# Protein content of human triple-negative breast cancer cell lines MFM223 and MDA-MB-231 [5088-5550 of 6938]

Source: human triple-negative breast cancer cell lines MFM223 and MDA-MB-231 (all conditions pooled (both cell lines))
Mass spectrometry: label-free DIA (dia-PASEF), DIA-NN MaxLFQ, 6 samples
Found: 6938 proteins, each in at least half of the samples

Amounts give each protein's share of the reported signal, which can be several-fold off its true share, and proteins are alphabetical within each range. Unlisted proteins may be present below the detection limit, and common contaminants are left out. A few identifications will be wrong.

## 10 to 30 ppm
ABHD4 ((Lyso)-N-acylphosphatidylethanolamine lipase); ACSS1 (Acetyl-coenzyme A synthetase 2-like, mitochondrial); ACTR5 (Actin-related protein 5); ACVR1 (Activin receptor type-1); ADAM17 (Disintegrin and metalloproteinase domain-containing protein 17); AFG2B (ATPase family gene 2 protein homolog B); AHCYL2 (Adenosylhomocysteinase 3); AKAP13 (A-kinase anchor protein 13); AKR7A3 (Aldo-keto reductase family 7 member A3); ALKBH1 (Nucleic acid dioxygenase ALKBH1); ALKBH2 (DNA oxidative demethylase ALKBH2); AMZ2 (Archaemetzincin-2); ANK1 (Ankyrin-1); ANKLE2 (Ankyrin repeat and LEM domain-containing protein 2); ANXA9 (Annexin A9); AP4M1 (AP-4 complex subunit mu-1); AP5Z1 (AP-5 complex subunit zeta-1); APBB1IP (Amyloid beta A4 precursor protein-binding family B member 1-interacting protein); ARHGAP21 (Rho GTPase-activating protein 21); ARHGAP39 (Rho GTPase-activating protein 39).
ARHGEF28 (Rho guanine nucleotide exchange factor 28); ATF7IP (Activating transcription factor 7-interacting protein 1); ATP11B (Phospholipid-transporting ATPase IF); ATP11C (Phospholipid-transporting ATPase IG); ATP2C1 (Calcium-transporting ATPase type 2C member 1); ATPAF2 (ATP synthase mitochondrial F1 complex assembly factor 2); AVEN (Cell death regulator Aven); BAP1 (Ubiquitin carboxyl-terminal hydrolase BAP1); BORCS5 (BLOC-1-related complex subunit 5); BORCS6 (BLOC-1-related complex subunit 6); BRAP (BRCA1-associated protein); BUD23 (18S rRNA (guanine-N(7))-methyltransferase); CADPS2 (Calcium-dependent secretion activator 2); CAMK1D (Calcium/calmodulin-dependent protein kinase type 1D); CAMSAP3 (Calmodulin-regulated spectrin-associated protein 3); CARD10 (Caspase recruitment domain-containing protein 10); CCDC71L (Coiled-coil domain-containing protein 71L); CCDC88A (Girdin); CCND1 (G1/S-specific cyclin-D1); CCP110 (Centriolar coiled-coil protein of 110 kDa).
CDAN1 (Codanin-1); CDYL (Chromodomain Y-like protein); CENPH (Centromere protein H); CENPK (Centromere protein K); CENPU (Centromere protein U); CEP350 (Centrosome-associated protein 350); CHAC2 (Glutathione-specific gamma-glutamylcyclotransferase 2); CHMP4C (Charged multivesicular body protein 4c); CINP (Cyclin-dependent kinase 2-interacting protein); CLDND1 (Claudin domain-containing protein 1); CLK3 (Dual specificity protein kinase CLK3); CLN5 (Bis(monoacylglycero)phosphate synthase CLN5); CNOT4 (CCR4-NOT transcription complex subunit 4); CNOT8 (CCR4-NOT transcription complex subunit 8); COX6C (Cytochrome c oxidase subunit 6C); CREBBP (CREB-binding protein); CSF2RA (Granulocyte-macrophage colony-stimulating factor receptor subunit alpha); CTDSPL2 (CTD small phosphatase-like protein 2); CYP20A1 (Cytochrome P450 20A1); DCAF5 (DDB1- and CUL4-associated factor 5).
DCAF8 (DDB1- and CUL4-associated factor 8); DENND4C (DENN domain-containing protein 4C); DFFB (DNA fragmentation factor subunit beta); DHRSX (Polyprenol dehydrogenase); DIP2A (Disco-interacting protein 2 homolog A); DOCK4 (Dedicator of cytokinesis protein 4); DPP8 (Dipeptidyl peptidase 8); DVL1 (Segment polarity protein dishevelled homolog DVL-1); ECM1 (Extracellular matrix protein 1); ECSIT (Evolutionarily conserved signaling intermediate in Toll pathway, mitochondrial); ELMO3 (Engulfment and cell motility protein 3); EOGT (EGF domain-specific O-linked N-acetylglucosamine transferase); ERICH1 (Glutamate-rich protein 1); EVI5L (EVI5-like protein); EXT2 (Exostosin-2); FAM111B (Serine protease FAM111B); FASTKD5 (FAST kinase domain-containing protein 5, mitochondrial); FCHSD1 (F-BAR and double SH3 domains protein 1); FDX1 (Adrenodoxin, mitochondrial); FIG4 (Polyphosphoinositide phosphatase).
FOSL2 (Fos-related antigen 2); FSAF1 (40S small subunit processome assembly factor 1); FZD6 (Frizzled-6); GAB1 (GRB2-associated-binding protein 1); GATD1 (Glutamine amidotransferase-like class 1 domain-containing protein 1); GCAT (2-amino-3-ketobutyrate coenzyme A ligase, mitochondrial); GEMIN8 (Gem-associated protein 8); GINM1 (Glycoprotein integral membrane protein 1); GLRX2 (Glutaredoxin-2, mitochondrial); GNA15 (Guanine nucleotide-binding protein subunit alpha-15); GNPTG (N-acetylglucosamine-1-phosphotransferase subunit gamma); GPATCH1 (G patch domain-containing protein 1); GRAMD4 (GRAM domain-containing protein 4); GTF2H2 (General transcription factor IIH subunit 2); HAUS2 (HAUS augmin-like complex subunit 2); HDAC3 (Histone deacetylase 3); HDAC7 (Histone deacetylase 7); HDHD3 (Haloacid dehalogenase-like hydrolase domain-containing protein 3); HEATR6 (HEAT repeat-containing protein 6); HIRA (Protein HIRA).
HJURP (Holliday junction recognition protein); HMG20B (SWI/SNF-related matrix-associated actin-dependent regulator of chromatin subfamily E member 1-related); HMGCL (Hydroxymethylglutaryl-CoA lyase, mitochondrial); HOXA13/HOXC13 (Homeobox protein Hox-A13); HOXC11 (Homeobox protein Hox-C11); IDUA (Alpha-L-iduronidase); IFT22 (Intraflagellar transport protein 22 homolog); IL13RA1 (Interleukin-13 receptor subunit alpha-1); IL1RAP (Interleukin-1 receptor accessory protein); INPP5F (Phosphatidylinositide phosphatase SAC2); INTS12 (Integrator complex subunit 12); IQSEC2 (IQ motif and SEC7 domain-containing protein 2); IRAK1 (Interleukin-1 receptor-associated kinase 1); ITPRIP (Inositol 1,4,5-trisphosphate receptor-interacting protein); KDM2B (Lysine-specific demethylase 2B); KLHDC2 (Kelch domain-containing protein 2); KNL1 (Outer kinetochore KNL1 complex subunit KNL1); L1CAM (Neural cell adhesion molecule L1); LONP2 (Lon protease homolog 2, peroxisomal); LRRC42 (Leucine-rich repeat-containing protein 42).
LZTR1 (Leucine-zipper-like transcriptional regulator 1); MAP2K5 (Dual specificity mitogen-activated protein kinase kinase 5); MAPK8 (Mitogen-activated protein kinase 8); MARS2 (Methionine--tRNA ligase, mitochondrial); MB21D2 (Nucleotidyltransferase MB21D2); MBLAC2 (Acyl-coenzyme A thioesterase MBLAC2); MCAM (Cell surface glycoprotein MUC18); MIB1 (E3 ubiquitin-protein ligase MIB1); MICALL1 (MICAL-like protein 1); MIF4GD (MIF4G domain-containing protein); MIGA2 (Mitoguardin 2); MIS18A (Protein Mis18-alpha); MKRN1 (E3 ubiquitin-protein ligase makorin-1); MOCOS (Molybdenum cofactor sulfurase); MRPL27 (Large ribosomal subunit protein bL27m); MTERF3 (Transcription termination factor 3, mitochondrial); MTIF3 (Translation initiation factor IF-3, mitochondrial); MUL1 (Mitochondrial ubiquitin ligase activator of NFKB 1); MYO5C (Unconventional myosin-Vc); NCKAP5L (Nck-associated protein 5-like).
NDUFB11 (NADH dehydrogenase [ubiquinone] 1 beta subcomplex subunit 11, mitochondrial); NEIL2 (Endonuclease 8-like 2); NFAT5 (Nuclear factor of activated T-cells 5); NFIB (Nuclear factor 1 B-type); NGRN (Neugrin); NIPSNAP2 (Protein NipSnap homolog 2); NOP16 (Nucleolar protein 16); NR1H2 (Oxysterols receptor LXR-beta); NTAN1 (Protein N-terminal asparagine amidohydrolase); NUDT8 (Mitochondrial coenzyme A diphosphatase NUDT8); OASL (2'-5'-oligoadenylate synthase-like protein); OFD1 (Centriole and centriolar satellite protein OFD1); OSTF1 (Osteoclast-stimulating factor 1); OTUB2 (Ubiquitin thioesterase OTUB2); OXCT1 (Succinyl-CoA:3-ketoacid coenzyme A transferase 1, mitochondrial); OXSM (3-oxoacyl-[acyl-carrier-protein] synthase, mitochondrial); P3H4 (Endoplasmic reticulum protein SC65); PABIR1 (PPP2R1A-PPP2R2A-interacting phosphatase regulator 1); PAFAH1B2 (Platelet-activating factor acetylhydrolase IB subunit alpha2); PAFAH2 (Platelet-activating factor acetylhydrolase 2, cytoplasmic).
PCDH1 (Protocadherin-1); PDCD2 (Programmed cell death protein 2); PEX6 (Peroxisomal ATPase PEX6); PIGG (GPI ethanolamine phosphate transferase 2, catalytic subunit); PIK3R1 (Phosphatidylinositol 3-kinase regulatory subunit alpha); PKP4 (Plakophilin-4); PLAT (Tissue-type plasminogen activator); PLEKHG3 (Pleckstrin homology domain-containing family G member 3); PLEKHM2 (Pleckstrin homology domain-containing family M member 2); PLXNA2 (Plexin-A2); POLR2I (DNA-directed RNA polymerase II subunit RPB9); POLR2L (DNA-directed RNA polymerases I, II, and III subunit RPABC5); POLR2M (DNA-directed RNA polymerase II subunit GRINL1A); PPM1H (Protein phosphatase 1H); PRKX (cAMP-dependent protein kinase catalytic subunit PRKX); PTX3 (Pentraxin-related protein PTX3); RAPGEF1 (Rap guanine nucleotide exchange factor 1); RBL1 (Retinoblastoma-like protein 1); RIC8B (Chaperone Ric-8B); RIOK1 (Serine/threonine-protein kinase RIO1).
RNF121 (E3 ubiquitin ligase RNF121); RP9 (Retinitis pigmentosa 9 protein); RPAP1 (RNA polymerase II-associated protein 1); RSBN1 (Lysine-specific demethylase 9); RTN4 (Reticulon-4); SECISBP2L (Selenocysteine insertion sequence-binding protein 2-like); SIL1 (Nucleotide exchange factor SIL1); SLC20A1 (Sodium-dependent phosphate transporter 1); SLC30A5 (Proton-coupled zinc antiporter SLC30A5); SLC37A2 (Glucose-6-phosphate exchanger SLC37A2); SLC39A6 (Zinc transporter ZIP6); SMC6 (Structural maintenance of chromosomes protein 6); SPTLC3 (Serine palmitoyltransferase 3); STAP2 (Signal-transducing adaptor protein 2); STIM2 (Stromal interaction molecule 2); STS (Steryl-sulfatase); SYDE1 (Rho GTPase-activating protein SYDE1); SYTL4 (Synaptotagmin-like protein 4); TAB2 (TGF-beta-activated kinase 1 and MAP3K7-binding protein 2); TAF5 (Transcription initiation factor TFIID subunit 5).
TAF8 (Transcription initiation factor TFIID subunit 8); TBC1D24 (TBC1 domain family member 24); TBX3 (T-box transcription factor TBX3); TCF20 (Transcription factor 20); TCHP (Trichoplein keratin filament-binding protein); TECPR1 (Tectonin beta-propeller repeat-containing protein 1); TEX2 (Testis-expressed protein 2); THAP12 (52 kDa repressor of the inhibitor of the protein kinase); THEM4 (Acyl-coenzyme A thioesterase THEM4); TIGAR (Fructose-2,6-bisphosphatase TIGAR); TK2 (Thymidine kinase 2, mitochondrial); TMEM181 (Transmembrane protein 181); TMEM259 (Membralin); TMEM9B (Transmembrane protein 9B); TNFAIP2 (Tumor necrosis factor alpha-induced protein 2); TNFRSF1A (Tumor necrosis factor receptor superfamily member 1A); TNIP2 (TNFAIP3-interacting protein 2); TNS4 (Tensin-4); TRA2B (Transformer-2 protein homolog beta); TRIM41 (E3 ubiquitin-protein ligase TRIM41).
TRMU (Mitochondrial tRNA-specific 2-thiouridylase 1); TXNIP (Thioredoxin-interacting protein); TYK2 (Non-receptor tyrosine-protein kinase TYK2); TYMP (Thymidine phosphorylase); UBASH3B (Ubiquitin-associated and SH3 domain-containing protein B); UGGT2 (UDP-glucose:glycoprotein glucosyltransferase 2); USF2 (Upstream stimulatory factor 2); VAMP3 (Vesicle-associated membrane protein 3); VDR (Vitamin D3 receptor); VPS13A (Intermembrane lipid transfer protein VPS13A); VPS37A (Vacuolar protein sorting-associated protein 37A); WARS2 (Tryptophan--tRNA ligase, mitochondrial); WDR73 (Integrator complex assembly factor WDR73); WWC3 (Protein WWC3); XPR1 (Solute carrier family 53 member 1); ZBTB7B (Zinc finger and BTB domain-containing protein 7B); ZC2HC1A (Zinc finger C2HC domain-containing protein 1A); ZFHX3 (Zinc finger homeobox protein 3); ZNF445 (Zinc finger protein 445); ZNF511 (Zinc finger protein 511).
ZNFX1 (NFX1-type zinc finger-containing protein 1); ZYG11B (Protein zyg-11 homolog B).

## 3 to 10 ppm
ABCC3 (ATP-binding cassette sub-family C member 3); ABHD5 (1-acylglycerol-3-phosphate O-acyltransferase ABHD5); ABHD6 (Monoacylglycerol lipase ABHD6); AFF4 (AF4/FMR2 family member 4); AGGF1 (Angiogenic factor with G patch and FHA domains 1); AGO3 (Protein argonaute-3); AGTPBP1 (Cytosolic carboxypeptidase 1); AIDA (Axin interactor, dorsalization-associated protein); AIRIM (AFG2-interacting ribosome maturation factor); AMOTL1 (Angiomotin-like protein 1); ANGEL2 (Protein angel homolog 2); ANKRD27 (Ankyrin repeat domain-containing protein 27); ANKRD49 (Ankyrin repeat domain-containing protein 49); ANTXR1 (Anthrax toxin receptor 1); AR (Androgen receptor); ARID4B (AT-rich interactive domain-containing protein 4B); ARNT (Aryl hydrocarbon receptor nuclear translocator); ARSB (Arylsulfatase B); ARSD (Arylsulfatase D).
ATAD5 (ATPase family AAA domain-containing protein 5); ATF6 (Cyclic AMP-dependent transcription factor ATF-6 alpha); ATP13A2 (Polyamine-transporting ATPase 13A2); ATP2A3 (Sarcoplasmic/endoplasmic reticulum calcium ATPase 3); ATP7B (Copper-transporting ATPase 2); ATRIP (ATR-interacting protein); B4GALT4 (Beta-1,4-galactosyltransferase 4); BACE1 (Beta-secretase 1); BCL2L13 (Bcl-2-like protein 13); BICD1 (Protein bicaudal D homolog 1); BPTF (Nucleosome-remodeling factor subunit BPTF); BRD9 (Bromodomain-containing protein 9); BTD (Biotinidase); CA8 (Carbonic anhydrase-related protein); CAMKK2 (Calcium/calmodulin-dependent protein kinase kinase 2); CAMKMT (Calmodulin-lysine N-methyltransferase); CBX4 (E3 SUMO-protein ligase CBX4); CCNA2 (Cyclin-A2); CCNB2 (G2/mitotic-specific cyclin-B2).
CCND3 (G1/S-specific cyclin-D3); CDC42EP1 (Cdc42 effector protein 1); CHPF2 (Chondroitin sulfate glucuronyltransferase); CLMN (Calmin); CMTM6 (CKLF-like MARVEL transmembrane domain-containing protein 6); CNOT11 (CCR4-NOT transcription complex subunit 11); COMMD4 (COMM domain-containing protein 4); CYP2U1 (Cytochrome P450 2U1); DDHD1 (Phospholipase DDHD1); DDR1 (Epithelial discoidin domain-containing receptor 1); DDX60 (Probable ATP-dependent RNA helicase DDX60); DENND11 (DENN domain-containing protein 11); DGCR8 (Microprocessor complex subunit DGCR8); DHRS13 (Dehydrogenase/reductase SDR family member 13); DMAC2L (ATP synthase subunit s, mitochondrial); DNAAF10 (Dynein axonemal assembly factor 10); DYNLT2B (Dynein light chain Tctex-type protein 2B); DZIP3 (E3 ubiquitin-protein ligase DZIP3); EPDR1 (Mammalian ependymin-related protein 1).
ESPL1 (Separin); ESPN (Espin); FAM174B (Membrane protein FAM174B); FAM241A (Uncharacterized protein FAM241A); FAM83D (Protein FAM83D); FARS2 (Phenylalanine--tRNA ligase, mitochondrial); FBXO3 (F-box only protein 3); FKBP15 (FK506-binding protein 15); FKBPL (FK506-binding protein-like); FPGS (Folylpolyglutamate synthase, mitochondrial); FRMD4A (FERM domain-containing protein 4A); FRS2 (Fibroblast growth factor receptor substrate 2); FSTL1 (Follistatin-related protein 1); GALT (Galactose-1-phosphate uridylyltransferase); GCA (Grancalcin); GLRX5 (Glutaredoxin-related protein 5, mitochondrial); GON4L (GON-4-like protein); GRK6 (G protein-coupled receptor kinase 6); GSE1 (Genetic suppressor element 1).
GTPBP8 (GTP-binding protein 8); GUSB (Beta-glucuronidase); GXYLT1 (Glucoside xylosyltransferase 1); HGFAC (Hepatocyte growth factor activator serine protease); ICAM1 (Intercellular adhesion molecule 1); IFFO2 (Intermediate filament family orphan 2); IFT172 (Intraflagellar transport protein 172 homolog); IFT70A (Intraflagellar transport protein 70A); IGF2BP3 (Insulin-like growth factor 2 mRNA-binding protein 3); IGSF3 (Immunoglobulin superfamily member 3); IGSF8 (Immunoglobulin superfamily member 8); IMP4 (U3 small nucleolar ribonucleoprotein protein IMP4); INPP4A (Inositol polyphosphate-4-phosphatase type I A); INPP5A (Inositol polyphosphate-5-phosphatase A); ITFG1 (T-cell immunomodulatory protein); ITPKB (Inositol-trisphosphate 3-kinase B); KANSL1 (KAT8 regulatory NSL complex subunit 1); KCNMA1 (Calcium-activated potassium channel subunit alpha-1); KCNN4 (Intermediate conductance calcium-activated potassium channel protein 4).
KCTD14 (BTB/POZ domain-containing protein KCTD14); KLHL11 (Kelch-like protein 11); KRI1 (Protein KRI1 homolog); LGALSL (Galectin-related protein); LPIN3 (Phosphatidate phosphatase LPIN3); LYN (Tyrosine-protein kinase Lyn); MAGI1 (Membrane-associated guanylate kinase, WW and PDZ domain-containing protein 1); MAN2A2 (Alpha-mannosidase 2x); MAP3K7 (Mitogen-activated protein kinase kinase kinase 7); MAPRE2 (Microtubule-associated protein RP/EB family member 2); MARF1 (Meiosis regulator and mRNA stability factor 1); MAZ (Myc-associated zinc finger protein); MCRIP2 (MAPK regulated corepressor interacting protein 2); MED26 (Mediator of RNA polymerase II transcription subunit 26); MED8 (Mediator of RNA polymerase II transcription subunit 8); MICAL3 ([F-actin]-monooxygenase MICAL3); MID1 (E3 ubiquitin-protein ligase Midline-1); MIS12 (Protein MIS12 homolog); MLH1 (DNA mismatch repair protein Mlh1).
MMS22L (Protein MMS22-like); MORF4L1 (Mortality factor 4-like protein 1); MRPS11 (Small ribosomal subunit protein uS11m); MRTFA (Myocardin-related transcription factor A); MX1 (Interferon-induced GTP-binding protein Mx1); MYO9A (Unconventional myosin-IXa); N4BP2L2 (NEDD4-binding protein 2-like 2); NAF1 (H/ACA ribonucleoprotein complex non-core subunit NAF1); NCOA3 (Nuclear receptor coactivator 3); NCOA4 (Nuclear receptor coactivator 4); NDUFA6 (NADH dehydrogenase [ubiquinone] 1 alpha subcomplex subunit 6); NDUFC1 (NADH dehydrogenase [ubiquinone] 1 subunit C1, mitochondrial); NECTIN1 (Nectin-1); NEK6 (Serine/threonine-protein kinase Nek6); NFIX (Nuclear factor 1 X-type); NOP9 (Nucleolar protein 9); NOTCH1 (Neurogenic locus notch homolog protein 1); NRBP2 (Nuclear receptor-binding protein 2); NUDT6 (Nucleoside diphosphate-linked moiety X motif 6).
OAS2 (2'-5'-oligoadenylate synthase 2); ORAI1 (Calcium release-activated calcium channel protein 1); OVCA2 (Esterase OVCA2); PAAT (ATPase PAAT); PARP12 (Protein mono-ADP-ribosyltransferase PARP12); PIGH (Phosphatidylinositol N-acetylglucosaminyltransferase subunit H); PIGW (Glucosaminyl-phosphatidylinositol-acyltransferase PIGW); PIP5K1C (Phosphatidylinositol 4-phosphate 5-kinase type-1 gamma); PLBD1 (Phospholipase B-like 1); PM20D2 (Xaa-Arg dipeptidase); POMT1 (Protein O-mannosyl-transferase 1); PPIL2 (RING-type E3 ubiquitin-protein ligase PPIL2); PPP2R3A (Serine/threonine-protein phosphatase 2A regulatory subunit B'' subunit alpha); PRR11 (Proline-rich protein 11); PRR12 (Proline-rich protein 12); PTCD1 (Pentatricopeptide repeat-containing protein 1, mitochondrial); PTPRA (Receptor-type tyrosine-protein phosphatase alpha); RAB19 (Ras-related protein Rab-19); RAB40C (Ras-related protein Rab-40C).
RAD17 (Cell cycle checkpoint protein RAD17); RALBP1 (RalA-binding protein 1); RHOBTB3 (Rho-related BTB domain-containing protein 3); RND3 (Rho-related GTP-binding protein RhoE); RNF31 (E3 ubiquitin-protein ligase RNF31); RPAP2 (Putative RNA polymerase II subunit B1 CTD phosphatase RPAP2); RPS6KA5 (Ribosomal protein S6 kinase alpha-5); RPUSD4 (Pseudouridylate synthase RPUSD4, mitochondrial); RRN3 (RNA polymerase I-specific transcription initiation factor RRN3); RRP7A (Ribosomal RNA-processing protein 7 homolog A); RSBN1L (Lysine-specific demethylase RSBN1L); SAV1 (Protein salvador homolog 1); SCLT1 (Sodium channel and clathrin linker 1); SCYL3 (Protein-associating with the carboxyl-terminal domain of ezrin); SELENOH (Selenoprotein H); SH3BGRL2 (SH3 domain-binding glutamic acid-rich-like protein 2); SKA3 (Spindle and kinetochore-associated protein 3); SLC52A2 (Solute carrier family 52, riboflavin transporter, member 2); SLC7A2 (Cationic amino acid transporter 2).
SP3 (Transcription factor Sp3); SPG7 (Mitochondrial inner membrane m-AAA protease component paraplegin); SSBP2 (Single-stranded DNA-binding protein 2); STARD13 (StAR-related lipid transfer protein 13); STK39 (STE20/SPS1-related proline-alanine-rich protein kinase); SUPT7L (STAGA complex 65 subunit gamma); SYTL1 (Synaptotagmin-like protein 1); TAGLN (Transgelin); TANC2 (Protein TANC2); TAPT1 (Transmembrane anterior posterior transformation protein 1 homolog); TBC1D2B (TBC1 domain family member 2B); TENT4B (Terminal nucleotidyltransferase 4B); TGIF2 (Homeobox protein TGIF2); TMEM102 (Transmembrane protein 102); TMEM168 (Transmembrane protein 168); TMEM63B (Mechanosensitive cation channel TMEM63B); TOP3B (DNA topoisomerase 3-beta-1); TRAF1 (TNF receptor-associated factor 1); TRAF6 (TNF receptor-associated factor 6).
TRIM36 (E3 ubiquitin-protein ligase TRIM36); TTC13 (Tetratricopeptide repeat protein 13); TTC33 (Tetratricopeptide repeat protein 33); TTC39A (Tetratricopeptide repeat protein 39A); TTPAL (Alpha-tocopherol transfer protein-like); TUBGCP5 (Gamma-tubulin complex component 5); TUBGCP6 (Gamma-tubulin complex component 6); TUT4 (Terminal uridylyltransferase 4); TXNDC16 (Thioredoxin domain-containing protein 16); UBAC1 (Ubiquitin-associated domain-containing protein 1); UBE2J2 (Ubiquitin-conjugating enzyme E2 J2); ULBP2 (UL16-binding protein 2); USP16 (Ubiquitin carboxyl-terminal hydrolase 16); VEZF1 (Vascular endothelial zinc finger 1); VLDLR (Very low-density lipoprotein receptor); VMA22 (Vacuolar ATPase assembly protein VMA22); VPS13D (Intermembrane lipid transfer protein VPS13D); WDR37 (WD repeat-containing protein 37); WDR83 (WD repeat domain-containing protein 83).
YTHDC1 (YTH domain-containing protein 1); ZBTB1 (Zinc finger and BTB domain-containing protein 1); ZCCHC24 (Zinc finger CCHC domain-containing protein 24); ZCCHC4 (rRNA N(6)-adenosine-methyltransferase ZCCHC4); ZDHHC14 (Palmitoyltransferase ZDHHC14); ZFPL1 (Zinc finger protein-like 1); ZFYVE26 (Zinc finger FYVE domain-containing protein 26); ZNF131 (Zinc finger protein 131); ZNF217 (Zinc finger protein 217); ZNF507 (Zinc finger protein 507); ZNHIT6 (Box C/D snoRNA protein 1); ZNRF2 (E3 ubiquitin-protein ligase ZNRF2).